# Pseudomonas aeruginosa PA14_34500 Putative ATP-binding component of ABC transporter

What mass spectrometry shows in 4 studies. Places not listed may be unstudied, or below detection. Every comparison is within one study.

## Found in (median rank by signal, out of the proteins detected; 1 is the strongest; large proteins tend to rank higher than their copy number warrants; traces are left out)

* cultured cells  no. 1700 of 2800 (3 studies, 1100 to 2600)

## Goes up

* 10 h vs 1 h of growth — Pseudomonas aeruginosa PA14 liquid cultures — 2.1× (n=4)

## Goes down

* 3 h vs 1 h of growth — Pseudomonas aeruginosa PA14 liquid cultures — 4× (n=4)